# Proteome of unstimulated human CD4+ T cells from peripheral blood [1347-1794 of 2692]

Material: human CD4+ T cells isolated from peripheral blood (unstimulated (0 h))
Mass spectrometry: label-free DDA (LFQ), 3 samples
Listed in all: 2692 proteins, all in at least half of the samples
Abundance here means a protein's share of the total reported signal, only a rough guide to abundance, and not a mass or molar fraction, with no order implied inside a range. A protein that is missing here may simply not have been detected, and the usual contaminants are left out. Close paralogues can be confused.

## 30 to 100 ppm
Aladin (AAAS); ATP-binding cassette sub-family F member 2 (ABCF2); Actin-binding LIM protein 1 (ABLIM1); BRISC complex subunit Abraxas 2 (ABRAXAS2); Cytoplasmic aconitate hydratase (ACO1); Alpha-centractin (ACTR1A); Acylphosphatase-1 (ACYP1); Adhesion G protein-coupled receptor E5 (ADGRE5); Adenosine kinase (ADK); Mitochondrial inner membrane m-AAA protease component AFG3L2 (AFG3L2); Arf-GAP domain and FG repeat-containing protein 1 (AGFG1); Acylglycerol kinase, mitochondrial (AGK); Glycogen debranching enzyme (AGL); Aminoacyl tRNA synthase complex-interacting multifunctional protein 1 (AIMP1); Delta-1-pyrroline-5-carboxylate synthase (ALDH18A1); AMP deaminase 2 (AMPD2); ADP-ribosylation factor 4 (ARF4); Rho GTPase-activating protein 17 (ARHGAP17); Rho GTPase-activating protein 30 (ARHGAP30); cAMP-regulated phosphoprotein 19 (ARPP19); ATPase family AAA domain-containing protein 3A (ATAD3A); Sodium/potassium-transporting ATPase subunit beta-3 (ATP1B3); Sarcoplasmic/endoplasmic reticulum calcium ATPase 2 (ATP2A2); Plasma membrane calcium-transporting ATPase 4 (ATP2B4/ATP2B1); ATP synthase F(0) complex subunit k, mitochondrial (ATP5MK); V-type proton ATPase subunit B, brain isoform (ATP6V1B2); V-type proton ATPase subunit G 1 (ATP6V1G1/ATP6V1G2); V-type proton ATPase subunit H (ATP6V1H).
Transcriptional regulator ATRX (ATRX); Tyrosine-protein kinase BAZ1B (BAZ1B); BH3-interacting domain death agonist (BID); Biliverdin reductase A (BLVRA); 3'(2'),5'-bisphosphate nucleotidase 1 (BPNT1); Bromodomain-containing protein 4 (BRD4); Ribosome biogenesis protein BRX1 homolog (BRIX1); Ester hydrolase C11orf54 (C11orf54); Complement C3 (C3); Calcium/calmodulin-dependent protein kinase type IV (CAMK4); Caspase-1 (CASP1); Carbonyl reductase [NADPH] 3 (CBR3); Coiled-coil domain-containing protein 12 (CCDC12); Coiled-coil domain-containing protein 30 (CCDC30); Copper chaperone for superoxide dismutase (CCS); T-cell surface glycoprotein CD5 (CD5); Cyclin-dependent kinase 1 (CDK1); Cyclin-dependent kinase 11B (CDK11B); CDK5 regulatory subunit-associated protein 3 (CDK5RAP3); Phosphatidate cytidylyltransferase 2 (CDS2); Centrosome-associated protein 350 (CEP350); CGG triplet repeat-binding protein 1 (CGGBP1); Charged multivesicular body protein 5 (CHMP5); Tetranectin (CLEC3B); Clathrin interactor 1 (CLINT1); Clathrin light chain A (CLTA); CCR4-NOT transcription complex subunit 1 (CNOT1); Bifunctional coenzyme A synthase (COASY).
COP9 signalosome complex subunit 5 (COPS5); COP9 signalosome complex subunit 6 (COPS6); Oxygen-dependent coproporphyrinogen-III oxidase, mitochondrial (CPOX); Cyclic AMP-responsive element-binding protein 1 (CREB1); Casein kinase II subunit alpha' (CSNK2A2); C-terminal-binding protein 1 (CTBP1); Cathepsin B (CTSB); Cullin-1 (CUL1); Copper homeostasis protein cutC homolog (CUTC); NADH-cytochrome b5 reductase 1 (CYB5R1); Cytohesin-1 (CYTH1); Dolichyl-diphosphooligosaccharide--protein glycosyltransferase subunit DAD1 (DAD1); Deoxycytidine kinase (DCK); ATP-dependent RNA helicase DDX50 (DDX50); ATP-dependent RNA helicase DDX54 (DDX54); Dimethyladenosine transferase (DIMT1); Exosome complex exonuclease RRP44 (DIS3); Dynein axonemal heavy chain 7 (DNAH7); DnaJ homolog subfamily A member 1 (DNAJA1); DNA (cytosine-5)-methyltransferase 1 (DNMT1); Deoxynucleotidyltransferase terminal-interacting protein 2 (DNTTIP2); Dedicator of cytokinesis protein 11 (DOCK11); Dolichol-phosphate mannosyltransferase subunit 1 (DPM1); Dipeptidyl peptidase 2 (DPP7); Protein Dr1 (DR1); Destrin (DSTN); Dynein light chain roadblock-type 1 (DYNLRB1/DYNLRB2); Probable rRNA-processing protein EBP2 (EBNA1BP2).
Enoyl-CoA delta isomerase 1, mitochondrial (ECI1); Eukaryotic translation elongation factor 1 epsilon-1 (EEF1E1); Neutrophil elastase (ELANE); Elongin-C (ELOC); Ribosomal RNA small subunit methyltransferase NEP1 (EMG1); Bifunctional epoxide hydrolase 2 (EPHX2); Eukaryotic peptide chain release factor subunit 1 (ETF1); Exosome complex component 10 (EXOSC10); Exosome complex component MTR3 (EXOSC6); Fatty acid-binding protein 5 (FABP5); FAS-associated factor 2 (FAF2); Fructose-1,6-bisphosphatase 1 (FBP1); FLYWCH family member 2 (FLYWCH2); pre-rRNA 2'-O-ribose RNA methyltransferase FTSJ3 (FTSJ3); Far upstream element-binding protein 3 (FUBP3); RNA-binding protein FXR1 (FXR1); Tyrosine-protein kinase Fyn (FYN/YES1); Ras GTPase-activating protein-binding protein 2 (G3BP2); Galactokinase (GALK1); H/ACA ribonucleoprotein complex subunit 1 (GAR1); GRIP and coiled-coil domain-containing protein 2 (GCC2); Glutaryl-CoA dehydrogenase, mitochondrial (GCDH); ATPase GET3 (GET3); Gamma-glutamylcyclotransferase (GGCT); Glia maturation factor beta (GMFB); Guanine nucleotide-binding protein subunit alpha-13 (GNA13); Guanine nucleotide-binding protein G(I)/G(S)/G(T) subunit beta-2 (GNB2/GNB4); EKC/KEOPS complex subunit GON7 (GON7).
GPALPP motifs-containing protein 1 (GPALPP1); COP9 signalosome complex subunit 1 (GPS1); G-protein-signaling modulator 3 (GPSM3); Beta-adrenergic receptor kinase 1 (GRK2); GrpE protein homolog 1, mitochondrial (GRPEL1); Glycogen [starch] synthase, muscle (GYS1); Granzyme K (GZMK); Hydroxyacylglutathione hydrolase, mitochondrial (HAGH); Non-histone chromosomal protein HMG-14 (HMGN1); Protein Hook homolog 3 (HOOK3); 17S U2 SnRNP complex component HTATSF1 (HTATSF1); Isoamyl acetate-hydrolyzing esterase 1 homolog (IAH1); NF-kappa-B essential modulator (IKBKG); DNA-binding protein Ikaros (IKZF1); Importin-7 (IPO7); Interferon regulatory factor 2-binding protein 2 (IRF2BP2); Isovaleryl-CoA dehydrogenase, mitochondrial (IVD); Jupiter microtubule associated homolog 2 (JPT2); Alpha-ketoglutarate dehydrogenase component 4 (KGD4); Kinesin-like protein KIF2A (KIF2A); Kinesin-1 heavy chain (KIF5B); Lck-interacting transmembrane adapter 1 (LIME1); Protein ERGIC-53 (LMAN1); Leucyl-cystinyl aminopeptidase (LNPEP); Lipopolysaccharide-responsive and beige-like anchor protein (LRBA); Lysozyme C (LYZ); Protein LZIC (LZIC); Mitogen-activated protein kinase 3 (MAPK3).
Microtubule-associated protein RP/EB family member 2 (MAPRE2); MARCKS-related protein (MARCKSL1); MAP/microtubule affinity-regulating kinase 3 (MARK3); Mitochondrial antiviral-signaling protein (MAVS); DNA replication licensing factor MCM3 (MCM3); Microfibrillar-associated protein 1 (MFAP1); Methylated-DNA--protein-cysteine methyltransferase (MGMT); U3 small nucleolar ribonucleoprotein protein MPP10 (MPHOSPH10); Mannose-6-phosphate isomerase (MPI); Double-strand break repair protein MRE11 (MRE11); Large ribosomal subunit protein bL12m (MRPL12); Exosome RNA helicase MTR4 (MTREX); Condensin complex subunit 1 (NCAPD2); Nuclear cap-binding protein subunit 1 (NCBP1); Nuclear receptor corepressor 1 (NCOR1); NADH dehydrogenase [ubiquinone] 1 alpha subcomplex subunit 10, mitochondrial (NDUFA10); NADH dehydrogenase [ubiquinone] 1 alpha subcomplex subunit 12 (NDUFA12); NADH dehydrogenase [ubiquinone] 1 alpha subcomplex subunit 2 (NDUFA2); NADH dehydrogenase [ubiquinone] 1 alpha subcomplex subunit 5 (NDUFA5); NADH dehydrogenase [ubiquinone] 1 beta subcomplex subunit 11, mitochondrial (NDUFB11); NADH dehydrogenase [ubiquinone] 1 beta subcomplex subunit 3 (NDUFB3); NADH dehydrogenase [ubiquinone] iron-sulfur protein 2, mitochondrial (NDUFS2); NADH dehydrogenase [ubiquinone] iron-sulfur protein 7, mitochondrial (NDUFS7); NADH dehydrogenase [ubiquinone] flavoprotein 2, mitochondrial (NDUFV2); Ubiquitin-like protein NEDD8 (NEDD8); Negative elongation factor A (NELFA); MKI67 FHA domain-interacting nucleolar phosphoprotein (NIFK); Nuclear ubiquitous casein and cyclin-dependent kinase substrate 1 (NUCKS1).
Nucleoporin NUP35 (NUP35); Nuclear pore complex protein Nup88 (NUP88); Nuclear RNA export factor 1 (NXF1); 2'-5'-oligoadenylate synthase 2 (OAS2); UDP-N-acetylglucosamine--peptide N-acetylglucosaminyltransferase 110 kDa subunit (OGT); Poly(A) polymerase alpha (PAPOLA); Protein PBDC1 (PBDC1); Pre-B-cell leukemia transcription factor-interacting protein 1 (PBXIP1); Proline-, glutamic acid- and leucine-rich protein 1 (PELP1); Xaa-Pro dipeptidase (PEPD); Prefoldin subunit 5 (PFDN5); Phosphatidylinositol 4,5-bisphosphate 3-kinase catalytic subunit delta isoform (PIK3CD); Peptidyl-prolyl cis-trans isomerase NIMA-interacting 4 (PIN4); Presequence protease, mitochondrial (PITRM1); Pleiotropic regulator 1 (PLRG1); Mitochondrial-processing peptidase subunit beta (PMPCB); Polymerase delta-interacting protein 3 (POLDIP3); DNA-directed RNA polymerases I and III subunit RPAC1 (POLR1C); DNA-directed RNA polymerases I, II, and III subunit RPABC3 (POLR2H); Phosphopantothenate--cysteine ligase (PPCS); Peptidyl-prolyl cis-trans isomerase-like 1 (PPIL1); Serine/threonine-protein phosphatase PP1-gamma catalytic subunit (PPP1CC); Protein phosphatase inhibitor 2 family member B (PPP1R2B/PPP1R2); Nuclear inhibitor of protein phosphatase 1 (PPP1R8); Serine/threonine-protein phosphatase 2A 56 kDa regulatory subunit delta isoform (PPP2R5D); Serine/threonine-protein phosphatase 2B catalytic subunit beta isoform (PPP3CB); Polyglutamine-binding protein 1 (PQBP1); Protein kinase C alpha type (PRKCA).
Interferon-inducible double-stranded RNA-dependent protein kinase activator A (PRKRA); Protein arginine N-methyltransferase 5 (PRMT5); U4/U6 small nuclear ribonucleoprotein Prp3 (PRPF3); U4/U6 small nuclear ribonucleoprotein Prp4 (PRPF4); Protein PRRC1 (PRRC1); 26S proteasome non-ATPase regulatory subunit 10 (PSMD10); 26S proteasome non-ATPase regulatory subunit 9 (PSMD9); Prostaglandin E synthase 3 (PTGES3); Tyrosine-protein phosphatase non-receptor type 1 (PTPN1); Tyrosine-protein phosphatase non-receptor type 7 (PTPN7); Pseudouridylate synthase 1 homolog (PUS1); Ras-related protein Rab-21 (RAB21); Ras-related protein Rab-27A (RAB27A); Ras-related protein Rab-5B (RAB5B); Ras-related protein Rab-8B (RAB8B); Ras association domain-containing protein 5 (RASSF5); Histone-binding protein RBBP7 (RBBP7); RNA-binding protein 10 (RBM10); RNA-binding protein 15 (RBM15); Splicing factor 45 (RBM17); Transcription factor p65 (RELA); Protein RER1 (RER1); Raftlin (RFTN1); Rho family-interacting cell polarization regulator 2 (RIPOR2); Non-secretory ribonuclease (RNASE2); Rho-associated protein kinase 1 (ROCK1); Ribosome-binding protein 1 (RRBP1); Ribosomal RNA processing protein 1 homolog B (RRP1B).
Protein S100-A8 (S100A8); Scaffold attachment factor B2 (SAFB2); DNA-binding protein SATB1 (SATB1); SR-related and CTD-associated factor 4 (SCAF4); Sec1 family domain-containing protein 1 (SCFD1); Sterol carrier protein 2 (SCP2); Protein transport protein Sec23A (SEC23A); Protein transport protein Sec23B (SEC23B); SEC23-interacting protein (SEC23IP); Nucleoporin SEH1 (SEH1L); Endophilin-B1 (SH3GLB1); Endophilin-B2 (SH3GLB2); Signal-induced proliferation-associated protein 1 (SIPA1); Amino acid transporter heavy chain SLC3A2 (SLC3A2); Stromal membrane-associated protein 2 (SMAP2); SWI/SNF-related matrix-associated actin-dependent regulator of chromatin subfamily A member 2 (SMARCA2); SWI/SNF-related matrix-associated actin-dependent regulator of chromatin subfamily E member 1 (SMARCE1); Survival of motor neuron-related-splicing factor 30 (SMNDC1); Synaptosomal-associated protein 23 (SNAP23); U1 small nuclear ribonucleoprotein C (SNRPC); Sorting nexin-1 (SNX1); Sorting nexin-6 (SNX6); Transcription factor Sp3 (SP3); Signal peptidase complex subunit 2 (SPCS2); Spermidine synthase (SRM); Signal recognition particle receptor subunit beta (SRPRB); Serine/arginine-rich splicing factor 5 (SRSF5); Signal transducer and activator of transcription 2 (STAT2).
Signal transducer and activator of transcription 6 (STAT6); Stromal interaction molecule 1 (STIM1); Stimulator of interferon genes protein (STING1); Striatin (STRN); Dolichyl-diphosphooligosaccharide--protein glycosyltransferase subunit STT3B (STT3B); Syntaxin-binding protein 2 (STXBP2); Surfeit locus protein 4 (SURF4); Nesprin-3 (SYNE3); Transforming acidic coiled-coil-containing protein 3 (TACC3); TBC1 domain family member 15 (TBC1D15); Transducin beta-like protein 3 (TBL3); Telomeric repeat-binding factor 2 (TERF2); Protein TFG (TFG); Thrombospondin-1 (THBS1); Thimet oligopeptidase (THOP1); Mitochondrial import inner membrane translocase subunit Tim13 (TIMM13); Mitochondrial import inner membrane translocase subunit TIM44 (TIMM44); Mitochondrial import inner membrane translocase subunit Tim8 A (TIMM8A); Mitochondrial import inner membrane translocase subunit Tim9 (TIMM9); TIP41-like protein (TIPRL); Translation machinery-associated protein 7 (TMA7); Mitochondrial import receptor subunit TOM40 homolog (TOMM40); Mitochondrial import receptor subunit TOM6 homolog (TOMM6); DNA topoisomerase 2-alpha (TOP2A); EKC/KEOPS complex subunit TP53RK (TP53RK); Transformer-2 protein homolog alpha (TRA2A); E3 ubiquitin/ISG15 ligase TRIM25 (TRIM25); Telomerase RNA component interacting RNase (TRIR).
Alpha-taxilin (TXLNA); Thioredoxin domain-containing protein 17 (TXNDC17); Thymidine phosphorylase (TYMP); U2 snRNP-associated SURP motif-containing protein (U2SURP); Ubiquitin-like modifier-activating enzyme 5 (UBA5); Ubiquitin-conjugating enzyme E2 K (UBE2K); NEDD8-conjugating enzyme Ubc12 (UBE2M); Ubiquilin-2 (UBQLN2); Ubiquitin recognition factor in ER-associated degradation protein 1 (UFD1); U3 small nucleolar RNA-associated protein 14 homolog A (UTP14A); U3 small nucleolar RNA-associated protein 18 homolog (UTP18); Prefoldin subunit 3 (VBP1); Vacuolar protein sorting-associated protein 16 homolog (VPS16); Vacuolar protein sorting-associated protein 29 (VPS29); Vacuolar protein sorting-associated protein 4A (VPS4A); WD repeat-containing protein 44 (WDR44); Serine/threonine-protein kinase WNK1 (WNK1); Pre-mRNA-splicing regulator WTAP (WTAP); Xaa-Pro aminopeptidase 1 (XPNPEP1); YLP motif-containing protein 1 (YLPM1); Transcriptional repressor protein YY1 (YY1); Zinc finger CCCH domain-containing protein 11A (ZC3H11A); Zinc finger CCCH domain-containing protein 15 (ZC3H15); Zinc finger CCCH domain-containing protein 18 (ZC3H18); Zinc finger RNA-binding protein (ZFR); Zinc finger Ran-binding domain-containing protein 2 (ZRANB2).

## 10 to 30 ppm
Short-chain specific acyl-CoA dehydrogenase, mitochondrial (ACADS); Acyl-coenzyme A thioesterase 1 (ACOT1/ACOT2); Malonate--CoA ligase ACSF3, mitochondrial (ACSF3); Protein argonaute-2 (AGO2); Aminoacyl tRNA synthase complex-interacting multifunctional protein 2 (AIMP2); GTP:AMP phosphotransferase AK3, mitochondrial (AK3); Ankyrin repeat and KH domain-containing protein 1 (ANKHD1); DNA dC->dU-editing enzyme APOBEC-3G (APOBEC3G); Rho GTPase-activating protein 15 (ARHGAP15); ADP-ribosylation factor-like protein 8B (ARL8B); Atlastin-3 (ATL3); BRCA2 and CDKN1A-interacting protein (BCCIP); B-cell lymphoma/leukemia 11B (BCL11B); Apoptosis regulator Bcl-2 (BCL2); BRO1 domain-containing protein BROX (BROX); eIF5-mimic protein 2 (BZW1); Capping protein, Arp2/3 and myosin-I linker protein 2 (CARMIL2); Core-binding factor subunit beta (CBFB); T-cell antigen CD7 (CD7); Cyclin-dependent kinase 9 (CDK9); Calcium homeostasis endoplasmic reticulum protein (CHERP); Protein cholesin (CHLSN); Charged multivesicular body protein 2a (CHMP2A); Anamorsin (CIAPIN1).
Collagen alpha-1(VI) chain (COL6A1); COP9 signalosome complex subunit 2 (COPS2); Cytochrome c oxidase subunit 6B1 (COX6B1); Cytochrome c oxidase subunit 7A2-like, mitochondrial (COX7A2L); Cleavage and polyadenylation specificity factor subunit 1 (CPSF1); Cleavage and polyadenylation specificity factor subunit 7 (CPSF7); Transcriptional repressor CTCF (CTCF); Spliceosome-associated protein CWC15 homolog (CWC15); Cytochrome b5 (CYB5A); CXXC motif containing zinc binding protein (CZIB); Protein DDI1 homolog 2 (DDI2); Diacylglycerol kinase zeta (DGKZ); Dehydrogenase/reductase SDR family member 7 (DHRS7); DnaJ homolog subfamily A member 2 (DNAJA2); DnaJ homolog subfamily B member 11 (DNAJB11); DnaJ homolog subfamily C member 7 (DNAJC7); Interferon-induced, double-stranded RNA-activated protein kinase (EIF2AK2); Elongin-B (ELOB); Enolase-phosphatase E1 (ENOPH1); Exosome complex component RRP40 (EXOSC3); Protein FAM162A (FAM162A); Protein FAM91A1 (FAM91A1); Peptidyl-prolyl cis-trans isomerase FKBP11 (FKBP11); Forkhead box protein K1 (FOXK1).
FYVE and coiled-coil domain-containing protein 1 (FYCO1); GA-binding protein alpha chain (GABPA); ARF GTPase-activating protein GIT1 (GIT1); Golgin subfamily A member 3 (GOLGA3); Golgi reassembly-stacking protein 2 (GORASP2); Eukaryotic peptide chain release factor GTP-binding subunit ERF3B (GSPT2); Glutathione S-transferase Mu 3 (GSTM3); Transcription initiation factor IIB (GTF2B); GTP-binding protein 1 (GTPBP1); Beta-glucuronidase (GUSB); Glycogenin-1 (GYG1); Very-long-chain (3R)-3-hydroxyacyl-CoA dehydratase 3 (HACD3); Histone deacetylase 2 (HDAC2); Haloacid dehalogenase-like hydrolase domain-containing protein 2 (HDHD2); Hippocalcin-like protein 1 (HPCAL1/HPCA); (3R)-3-hydroxyacyl-CoA dehydrogenase (HSD17B8); Integrin beta-1 (ITGB1); Inosine triphosphate pyrophosphatase (ITPA); Transcription factor JunD (JUND); KRR1 small subunit processome component homolog (KRR1); DNA ligase 3 (LIG3); Leucine-rich repeat and calponin homology domain-containing protein 4 (LRCH4); Leucine-rich repeat-containing protein 59 (LRRC59); Cell growth-regulating nucleolar protein (LYAR).
Cation-dependent mannose-6-phosphate receptor (M6PR); MAP7 domain-containing protein 1 (MAP7D1); Protein max (MAX); Muscleblind-like protein 1 (MBNL1); NADH dehydrogenase [ubiquinone] 1 beta subcomplex subunit 1 (NDUFB1); NADH dehydrogenase [ubiquinone] 1 beta subcomplex subunit 4 (NDUFB4); NADH dehydrogenase [ubiquinone] 1 beta subcomplex subunit 8, mitochondrial (NDUFB8); NADH dehydrogenase [ubiquinone] iron-sulfur protein 6, mitochondrial (NDUFS6); NIF3-like protein 1 (NIF3L1); Protein NipSnap homolog 2 (NIPSNAP2); 28S rRNA (cytosine-C(5))-methyltransferase (NSUN5); NudC domain-containing protein 1 (NUDCD1); NudC domain-containing protein 2 (NUDCD2); Nuclear pore complex protein Nup107 (NUP107); Nucleoporin p54 (NUP54); OCIA domain-containing protein 1 (OCIAD1); Oxysterol-binding protein 1 (OSBP); Phosphatidylinositol-binding clathrin assembly protein (PICALM); Pleckstrin homology domain-containing family O member 2 (PLEKHO2); DNA-directed RNA polymerases I, II, and III subunit RPABC1 (POLR2E); Amidophosphoribosyltransferase (PPAT); Peptidylprolyl isomerase domain and WD repeat-containing protein 1 (PPWD1); Bone marrow proteoglycan (PRG2); Protein kinase C eta type (PRKCH).
Serine/threonine-protein kinase PRP4 homolog (PRP4K); Protein PRRC2A (PRRC2A); Proteasome activator complex subunit 3 (PSME3); Glycogen phosphorylase, muscle form (PYGM); Ras-related protein Ral-A (RALA); Pre-mRNA-splicing factor RBM22 (RBM22); RNA-binding protein 4 (RBM4/RBM4B); Retinol dehydrogenase 11 (RDH11); Antiviral innate immune response receptor RIG-I (RIGI); mRNA cap guanine-N(7) methyltransferase (RNMT); RNA 3'-terminal phosphate cyclase (RTCA); Sorting and assembly machinery component 50 homolog (SAMM50); Histone deacetylase complex subunit SAP18 (SAP18); Myotubularin-related protein 5 (SBF1); Signal peptidase complex catalytic subunit SEC11A (SEC11A); Protein SEC13 homolog (SEC13); Protein transport protein Sec31A (SEC31A); Protein transport protein Sec61 subunit gamma (SEC61G); Splicing factor 3B subunit 5 (SF3B5); Mitochondrial glutamate carrier 1 (SLC25A22/SLC25A18); Sorting nexin-13 (SNX13); Sorbitol dehydrogenase (SORD); Nuclear autoantigen Sp-100 (SP100); Serine/arginine-rich splicing factor 11 (SRSF11).
Syntaxin-binding protein 3 (STXBP3); Sulfotransferase 1B1 (SULT1B1); Small ubiquitin-related modifier 1 (SUMO1); Transcription elongation factor SPT6 (SUPT6H); Protein TASOR (TASOR); F-box-like/WD repeat-containing protein TBL1XR1 (TBL1XR1); Transcription elongation factor A protein-like 3 (TCEAL3/TCEAL6); Protein THEMIS (THEMIS); THO complex subunit 1 (THOC1); THO complex subunit 2 (THOC2); Tumor necrosis factor alpha-induced protein 8-like protein 2 (TNFAIP8L2); TP53-binding protein 1 (TP53BP1); Tumor necrosis factor receptor type 1-associated DEATH domain protein (TRADD); Trafficking protein particle complex subunit 3 (TRAPPC3); E3 ubiquitin-protein ligase TRIP12 (TRIP12); tRNA (adenine(58)-N(1))-methyltransferase non-catalytic subunit TRM6 (TRMT6); CCA tRNA nucleotidyltransferase 1, mitochondrial (TRNT1); Uridine 5'-monophosphate synthase (UMPS); Protein virilizer homolog (VIRMA); Vacuolar protein-sorting-associated protein 36 (VPS36); Pre-mRNA-splicing factor SYF1 (XAB2); YTH domain-containing family protein 2 (YTHDF2).